# Escherichia coli gmk, Guanylate kinase [P60546]

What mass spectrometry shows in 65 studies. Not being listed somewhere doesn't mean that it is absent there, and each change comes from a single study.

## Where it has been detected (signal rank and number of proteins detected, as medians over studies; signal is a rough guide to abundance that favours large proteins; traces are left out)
  cultured cells (Escherichia coli with Escherichia virus T7): rank 520 of 2700 (1 study)
  cultured cells (Escherichia coli with Escherichia phage hildybeyeler): rank 840 of 2400 (1 study)
  biofilm: rank 850 of 2100 (2 studies, 760 to 940)
  adhered cells: rank 600 of 1000 (1 study)
  cultured cells: rank 800 of 1800 (56 studies, middle half 560 to 880)
  cultured cells (Escherichia coli with Eggerthella lenta): rank 760 of 1300 (1 study)

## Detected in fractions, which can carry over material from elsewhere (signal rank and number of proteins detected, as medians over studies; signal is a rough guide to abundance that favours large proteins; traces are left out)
  cultured cells, insoluble fraction: rank 540 of 2200 (1 study)

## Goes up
  nitroxoline-resistant mutant M7 vs wild type — Escherichia coli ATCC 25922 grown to early stationary phase in Mueller-Hinton broth — 1.5-fold (n=4)
  nitroxoline-resistant mutant M10 vs wild type — Escherichia coli ATCC 25922 grown to early stationary phase in Mueller-Hinton broth — 1.6-fold (n=4)
  corramycin (0.125x MIC) vs DMSO — Escherichia coli ATCC 25922 cells grown in LB to early stationary phase — 1.6-fold (n=4)

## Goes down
  periplasmic hGH production (DsbA signal peptide) vs empty vector — Escherichia coli W3110 Δrha cells carrying a rhamnose-inducible expression vector, grown in LB — quantified only in empty vector (n=3)

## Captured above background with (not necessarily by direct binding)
  DXPS-ABP 1 adduct pull-down vs biotin control — pull-downs from Escherichia coli MG1655 lysate with immobilized DXPS-ABP 1 adducts — 2.3-fold (n=3, technical repeats)

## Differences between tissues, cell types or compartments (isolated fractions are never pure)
  outer membrane vesicles vs parent whole bacteria — Escherichia coli cultured cells — 20-fold higher (n=3)